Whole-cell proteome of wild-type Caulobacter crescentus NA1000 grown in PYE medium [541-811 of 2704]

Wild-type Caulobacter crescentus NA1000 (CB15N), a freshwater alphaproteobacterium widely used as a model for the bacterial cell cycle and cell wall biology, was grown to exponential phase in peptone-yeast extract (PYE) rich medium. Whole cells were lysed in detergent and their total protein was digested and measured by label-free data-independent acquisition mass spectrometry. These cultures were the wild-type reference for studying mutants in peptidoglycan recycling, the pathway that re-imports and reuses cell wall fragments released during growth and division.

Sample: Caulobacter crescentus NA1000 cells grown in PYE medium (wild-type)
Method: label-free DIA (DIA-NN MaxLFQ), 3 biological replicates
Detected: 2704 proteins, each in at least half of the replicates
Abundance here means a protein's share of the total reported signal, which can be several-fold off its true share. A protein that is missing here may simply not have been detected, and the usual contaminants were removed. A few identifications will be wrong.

GGDEF/EAL phosphodiesterase PdeA (pdeA): 0.03%; Ribonuclease D (rnd): 0.029%; Cystine-binding protein (CCNA_01508): 0.029%; YbjN domain-containing protein (CCNA_00867): 0.029%; LPS-assembly protein LptD (lptD): 0.029%; AsnC-family transcriptional regulator (CCNA_03688): 0.029%; Aldehyde dehydrogenase (CCNA_00424): 0.029%; DUF2093 domain-containing protein (CCNA_02330): 0.029%; D-beta-hydroxybutyrate dehydrogenase (CCNA_03495): 0.029%.
M28-family zinc peptidase (CCNA_02662): 0.029%; Peptidyl-dipeptidase DCP (CCNA_03816): 0.029%; Hpt domain-containing protein (CCNA_01278): 0.029%; ATP-dependent clp protease ATP-binding subunit ClpA (clpA): 0.028%; Response regulator receiver protein DivK (divK): 0.028%; Phosphoglucosamine mutase (glmM): 0.028%; Uncharacterized protein (CCNA_03357): 0.028%; Cyclic di-GMP effector protein PopA (popA): 0.028%; Perosamine synthetase PerA (perA): 0.028%.
Signal recognition particle receptor FtsY (ftsY): 0.028%; Serine protease, peptidase family S9A (CCNA_03802): 0.028%; Methylenetetrahydrofolate--tRNA-(uracil-5-)-methyltransferase TrmFO (trmFO): 0.028%; Organic solvent resistance transport system Ttg2C protein (CCNA_03808): 0.028%; Probable chemoreceptor glutamine deamidase CheD (cheD): 0.028%; Gluconate 2-dehydrogenase/glyoxylate reductase/hydroxypyruvate reductase (CCNA_03838): 0.028%; Organic solvent resistance transport system Ttg2D protein (CCNA_03807): 0.028%; STAS domain protein (CCNA_00440): 0.028%; Signal recognition particle protein (srp): 0.028%.
33 kDa chaperonin (hslO): 0.028%; Glutathione synthetase (gshB): 0.028%; Peptide chain release factor 2 (prfB): 0.028%; Acyl-CoA thioesterase (CCNA_03764): 0.027%; Putative acyl-CoA synthetase CCNA_01223 (CCNA_01223): 0.027%; Nicotinate-nucleotide--dimethylbenzimidazole phosphoribosyltransferase (CCNA_01367): 0.027%; ROS/MUCR transcriptional regulator (CCNA_01418): 0.027%; Fumarylpyruvate hydrolase (CCNA_03682): 0.027%; 5-dehydro-2-deoxygluconokinase IolC (iolC): 0.027%.
Zinc-dependent metalloprotease, MMP subfamily 2 (CCNA_03467): 0.027%; Ferredoxin-NADP reductase (CCNA_03314): 0.027%; TolB protein (CCNA_00115): 0.027%; Thiazole synthase (thiG): 0.027%; NTF2 superfamily protein (CCNA_02028): 0.027%; Parvulin-like PPIase (CCNA_01759): 0.027%; ABC transporter ATP-binding protein (CCNA_03681): 0.027%; Thioredoxin peroxidase (CCNA_01947): 0.027%; Ubiquinol-cytochrome C reductase chaperone (CCNA_01429): 0.027%.
N-acyl-L-amino acid amidohydrolase (CCNA_02900): 0.027%; GTPase Der (der): 0.027%; Lactoylglutathione lyase (CCNA_01375): 0.027%; ATP-dependent protease ATPase subunit HslU (hslU): 0.026%; Acyl-CoA dehydrogenase (CCNA_01368): 0.026%; L-methionine gamma-lyase (CCNA_03271): 0.026%; Ribosome maturation factor RimP (rimP): 0.026%; Conserved coiled-coil domain protein (CCNA_03397): 0.026%; N-succinylarginine dihydrolase (astB): 0.026%.
Bifunctional purine biosynthesis protein PurH (purH): 0.026%; 17 kDa surface antigen (CCNA_00359): 0.026%; Homoserine dehydrogenase (CCNA_01447): 0.026%; Cell envelope integrity protein EipA (eipA): 0.026%; Inner membrane protein (CCNA_00072): 0.026%; Acylamino-acid-releasing enzyme (CCNA_03355): 0.026%; L-lysine/L-arginine carboxypeptidase (CCNA_02754): 0.026%; Acyl-CoA dehydrogenase (CCNA_00078): 0.026%; ABC transporter ATP-binding protein (CCNA_01050): 0.026%.
Bacterial ceramide synthase (bcerS): 0.026%; NYN domain protein (CCNA_01619): 0.026%; Uncharacterized protein (CCNA_00594): 0.026%; Aminoacyl peptidase (CCNA_02753): 0.025%; 3-dehydroquinate synthase (aroB): 0.025%; Arginine N-succinyltransferase, beta chain (CCNA_00617): 0.025%; Acetyl esterase (CCNA_00810): 0.025%; RNA polymerase sigma factor (CCNA_01721): 0.025%; Pilus assembly protein CpaD (cpaD): 0.025%.
Threonine synthase (CCNA_03510): 0.025%; Methylmalonyl CoA epimerase (CCNA_02011): 0.025%; Glucose-1-phosphate thymidylyltransferase (CCNA_01199): 0.025%; Electron transfer flavoprotein-ubiquinone oxidoreductase (fzeA): 0.025%; Conserved hypothetical cytosolic protein (CCNA_01109): 0.025%; 2-polyprenyl-6-methoxyphenol hydroxylase (CCNA_00106): 0.025%; M14 peptidase-family protein (CCNA_01036): 0.025%; Cobaltochelatase cobS subunit (CCNA_03115): 0.025%; RNA pseudouridylate synthase (CCNA_00898): 0.025%.
Carboxypeptidase G2 (CCNA_01677): 0.025%; Lipoyl synthase (lipA): 0.025%; Poly(A) polymerase/tRNA-nucleotidyltransferase (CCNA_00413): 0.025%; Phenylalanine--tRNA ligase alpha subunit (pheS): 0.024%; Phospho-2-dehydro-3-deoxyheptonate aldolase (CCNA_02385): 0.024%; Homogentisate 1,2-dioxygenase (hmgA): 0.024%; Myo-inositol 2-dehydrogenase IdhA (idhA): 0.024%; GAF domain-containing protein (CCNA_02362): 0.024%; GntR-family transcriptional regulator (CCNA_00824): 0.024%.
3-isopropylmalate dehydrogenase (leuB): 0.024%; NADH dehydrogenase (CCNA_01964): 0.024%; UPF0434 protein CCNA_00107 (CCNA_00107): 0.024%; N-acyl-D-glucosamine 2-epimerase (CCNA_03732): 0.024%; Acetylglutamate kinase (argB): 0.024%; N-formimino-L-glutamate deiminase (CCNA_01012): 0.024%; GT1-family glycosyltransferase (CCNA_03455): 0.024%; Methionine aminopeptidase (map): 0.024%; BolA-related transcriptional regulator (CCNA_02589): 0.023%.
6-phosphogluconolactonase (pgl): 0.023%; Glutathione S-transferase (CCNA_00146): 0.023%; LexA repressor (lexA): 0.023%; MoxR-like ATPase (CCNA_00601): 0.023%; Argininosuccinate lyase (argH): 0.023%; ATP phosphoribosyltransferase regulatory subunit (CCNA_03627): 0.023%; Acyl-acyl carrier protein synthetase (CCNA_01807): 0.023%; Ferrous iron transport protein B (CCNA_00749): 0.023%; Site-specific DNA-methyltransferase (adenine-specific) (CCNA_00869): 0.023%.
Phosphoribosylamine--glycine ligase (purD): 0.023%; 3-oxoacyl-[acyl-carrier-protein] synthase 3 (fabH): 0.023%; Acetolactate synthase (CCNA_02186): 0.023%; DUF2807 domain-containing protein (CCNA_01303): 0.023%; Multidrug resistance ABC transporter, ATP-binding and permease components (CCNA_03533): 0.023%; M61 glycyl aminopeptidase (CCNA_02622): 0.023%; N-methylhydantoinase HyuB (CCNA_02454): 0.023%; DnaJ-class molecular chaperone (CCNA_02860): 0.022%; DUF4136 domain-containing protein (CCNA_00124): 0.022%.
5'-nucleotidase SurE (surE): 0.022%; Glycine--tRNA ligase alpha subunit (glyQ): 0.022%; Polar localization protein TipN (tipN): 0.022%; ABC-type polysaccharide/polyol phosphate transport system, ATPase component (CCNA_00670): 0.022%; Cell wall hydrolase family protein (CCNA_02965): 0.022%; Iron-sulfur cluster carrier protein (CCNA_02180): 0.022%; UrcA family protein (CCNA_03896): 0.022%; Leucyl aminopeptidase (CCNA_03032): 0.022%; 4-hydroxyphenylpyruvate dioxygenase (CCNA_02616): 0.022%.
Transcriptional regulator xylR (xylR): 0.022%; 3-hydroxyisobutyrate dehydrogenase (CCNA_01416): 0.022%; Sulfite reductase, beta subunit (cysI): 0.022%; Homoserine kinase (thrB): 0.022%; Class II aldolase and Adducin protein (CCNA_01259): 0.022%; Uncharacterized protein (CCNA_02986): 0.022%; 3-amino-5-hydroxybenzoic acid synthase family (CCNA_03726): 0.022%; Aldo/keto reductase family protein (CCNA_03097): 0.022%; Cysteine desulfurase (CCNA_01936): 0.022%.
Aspartate carbamoyltransferase (pyrB): 0.022%; Zinc metalloprotease (CCNA_02914): 0.022%; Aminotransferase (CCNA_01446): 0.022%; LacI-family transcriptional regulator SucR (CCNA_01195): 0.022%; ATP-binding protein Uup (uup): 0.022%; Uncharacterized protein (CCNA_00519): 0.022%; ATP phosphoribosyltransferase (hisG): 0.022%; 3-oxoacyl-(Acyl-carrier-protein) synthase III (CCNA_01509): 0.022%; DUF6249 domain-containing protein (CCNA_03893): 0.022%.
TonB-dependent receptor (CCNA_00028): 0.021%; PaaI-family thioesterase (CCNA_03761): 0.021%; Peptide chain release factor 3 (prfC): 0.021%; 3-hydroxyisobutyrate dehydrogenase (CCNA_01645): 0.021%; 3-oxoacyl-[acyl-carrier-protein] synthase 2 (CCNA_01750): 0.021%; Probable flagellum biosynthesis repressor protein FlbT (flbT): 0.021%; CtrA inhibitory protein SciP (sciP): 0.021%; Cyclophilin-type peptidylprolyl cis-trans isomerase (CCNA_01654): 0.021%; Non-specific DNA-binding protein Dps/iron-binding ferritin-like antioxidant protein/ferroxidase (CCNA_02966): 0.021%.
Phosphoribosylformylglycinamidine cyclo-ligase (purM): 0.021%; 4-hydroxy-3-methylbut-2-en-1-yl diphosphate synthase (flavodoxin) (ispG): 0.021%; Conserved hypothetical membrane protein (CCNA_00605): 0.021%; Glutamine--fructose-6-phosphate aminotransferase [isomerizing] (glmS): 0.021%; Nitrogen regulatory protein P-II (glnK): 0.021%; Glutamate--cysteine ligase (CCNA_03527): 0.021%; Site-specific DNA-methyltransferase (adenine-specific) (CCNA_00656): 0.021%; Type I secretion outer membrane protein RsaFa (rsaFa): 0.021%; Flagellar biosynthesis regulatory protein flaF (flaF): 0.021%.
Pseudouridine synthase (CCNA_02059): 0.021%; Aminoacyl-histidine dipeptidase (CCNA_03127): 0.021%; Histidine kinase (cheAI): 0.021%; Flavin prenyltransferase UbiX (ubiX): 0.021%; Alpha-L-arabinofuranosidase (abfA): 0.021%; Glucose-6-phosphate isomerase (pgi): 0.02%; NAD(P)H:FMN oxidoreductase family protein (CCNA_01516): 0.02%; Methyltransferase (CCNA_01056): 0.02%; M28 Zn-Peptidase (CCNA_00933): 0.02%.
UDP-N-acetylmuramoylalanine--D-glutamate ligase (murD): 0.02%; CusF-family protein (CCNA_02096): 0.02%; Uncharacterized protein (CCNA_02913): 0.02%; Signal peptidase I (CCNA_01629): 0.02%; N-acetyl-gamma-glutamyl-phosphate reductase (argC): 0.02%; Cytochrome P450 CypX (CCNA_00995): 0.02%; D-cysteine desulfhydrase (CCNA_02112): 0.02%; Acylamino-acid-releasing enzyme (CCNA_03839): 0.02%; Phosphatidylglycerol--prolipoprotein diacylglyceryl transferase (lgt): 0.02%.
Fructose-1,6-bisphosphatase class 1 (fbp): 0.02%; Disulfide bond formation protein B (CCNA_02279): 0.02%; Ketoacyl reductase hetN (hetN): 0.02%; Release factor glutamine methyltransferase (prmC): 0.02%; Vegetatible incompatibility protein HET-E-1 (CCNA_00326): 0.02%; Ribokinase (rbsK): 0.02%; Phosphomethylpyrimidine kinase/hydroxymethylpyrimidine kinase (CCNA_03331): 0.02%; Tetratricopeptide repeat family protein (CCNA_01396): 0.02%; GntR-family transcriptional regulator (CCNA_01854): 0.02%.
Outer membrane pilus secretion channel CpaC (cpaC): 0.02%; Glutathione S-transferase (CCNA_02936): 0.02%; Carbon-nitrogen hydrolase family protein (CCNA_00871): 0.02%; Chaperone protein ClpB (clpB): 0.02%; Inositol-1-monophosphatase (CCNA_03378): 0.02%; Carboxy-terminal processing protease (CCNA_03548): 0.019%; Peptide chain release factor 1 (prfA): 0.019%; Dihydroorotase (CCNA_02526): 0.019%; ABC transporter ATP-binding protein (CCNA_03408): 0.019%.
Ribonucleoside-diphosphate reductase subunit beta (CCNA_00261): 0.019%; Parvulin-like PPIase (CCNA_03163): 0.019%; Cell cycle regulatory protein GcrA (gcrA): 0.019%; AIM24 family protein (CCNA_01172): 0.019%; UDP-2,3-diacylglucosamine pyrophosphatase LpxI (lpxI): 0.019%; Outer membrane lipoprotein (CCNA_03806): 0.019%; Nitrogen regulatory protein P-II (glnB): 0.019%; 3-hydroxyisobutyryl-CoA hydrolase (CCNA_01414): 0.019%; Ribonuclease D (CCNA_03717): 0.019%.
Ribosomal RNA small subunit methyltransferase A (rsmA): 0.019%; Gluconate kinase (CCNA_00968): 0.019%; Aminotransferase class I family protein (CCNA_02244): 0.019%; TonB-dependent receptor (CCNA_03444): 0.019%; L-lysine 6-oxidase (CCNA_00591): 0.019%; Transcription antitermination protein NusB (nusB): 0.019%; Prolyl endopeptidase family (CCNA_03801): 0.019%; 3-ketoacyl-CoA thiolase (CCNA_03575): 0.019%; Riboflavin biosynthesis protein (CCNA_00740): 0.019%.
3-hydroxybutyryl-CoA dehydratase (CCNA_00741): 0.019%; Orotidine 5'-phosphate decarboxylase (pyrF): 0.019%; Histidine kinase (cckA): 0.019%; Proline iminopeptidase (CCNA_01567): 0.019%; Methyl-accepting chemotaxis protein (CCNA_03247): 0.019%; Phosphate acyltransferase (plsX): 0.019%; DUF885 domain-containing protein (CCNA_03382): 0.019%; Alanine racemase (CCNA_03204): 0.019%; Aminopeptidase N (CCNA_02566): 0.019%.
LacI-family transcriptional regulator (CCNA_01556): 0.019%; Alkaline phosphatase (CCNA_02545): 0.018%; Putative NAD(P)H nitroreductase (CCNA_02736): 0.018%; Phosphonates transport system permease protein phnE (CCNA_00368): 0.018%; FrnE protein (CCNA_01919): 0.018%; Homoserine O-acetyltransferase (CCNA_03309): 0.018%; Efflux pump membrane transporter (acrB2): 0.018%; UDP-N-acetylglucosamine--N-acetylmuramyl-(pentapeptide) pyrophosphoryl-undecaprenol N-acetylglucosamine transferase (murG): 0.018%; Two-component response regulator FixJ (fixJ): 0.018%.
DUF4440 domain-containing protein (CCNA_00934): 0.018%; Acyl-CoA dehydrogenase (CCNA_03504): 0.018%; Cobyric acid synthase (cobQ): 0.018%; O-succinylhomoserine sulfhydrylase (metZ): 0.018%; ATP-dependent dethiobiotin synthetase BioD (bioD): 0.018%; Adenylosuccinate lyase (CCNA_02572): 0.018%; Cold shock protein CspA (cspA): 0.018%; Metallophosphatase domain protein (CCNA_03353): 0.018%; Endoribonuclease L-PSP (CCNA_01143): 0.018%.
3-mercaptopyruvate sulfurtransferase (CCNA_01492): 0.018%; UvrABC system protein B (uvrB): 0.018%; Histidine kinase (divJ): 0.018%; Anthranilate phosphoribosyltransferase (trpD): 0.018%; Uncharacterized protein (CCNA_02219): 0.018%; Sec-independent protein translocase protein TatA (tatA): 0.018%; Isoprenyl transferase (CCNA_01996): 0.018%; Glutathione S-transferase (CCNA_02516): 0.018%; Methionyl-tRNA formyltransferase (fmt): 0.018%.
Peptidase, M14 family (CCNA_00313): 0.018%; Uncharacterized protein (CCNA_00375): 0.018%; Exopolyphosphatase (ppx1): 0.018%; TonB-dependent maltose outer membrane transporter malA (malA): 0.018%; Uncharacterized protein (CCNA_01135): 0.018%; Nitrogen assimilation regulatory protein ntrX (ntrX): 0.018%; SalR-family ligand-binding transcriptional regulator (CCNA_02401): 0.018%; Methyl-accepting chemotaxis protein (CCNA_00543): 0.018%; Very-long-chain acyl-CoA synthetase (CCNA_02384): 0.017%.
Phenylpropionate dioxygenase ferredoxin reductase subunit (CCNA_03640): 0.017%; Acetolactate synthase (CCNA_00397): 0.017%; Bactofilin A BacA (bacA): 0.017%; TldD/PmbA family protein (CCNA_02915): 0.017%; Peptidyl-prolyl cis-trans isomerase (CCNA_03751): 0.017%; DUF3052 domain-containing protein (CCNA_02657): 0.017%; Ferrochelatase (hemH): 0.017%; 3-methyl-2-oxobutanoate hydroxymethyltransferase (panB): 0.017%; Ubiquinone/menaquinone biosynthesis C-methyltransferase UbiE (ubiE): 0.017%.
Feruloyl-CoA synthetase (CCNA_00395): 0.017%.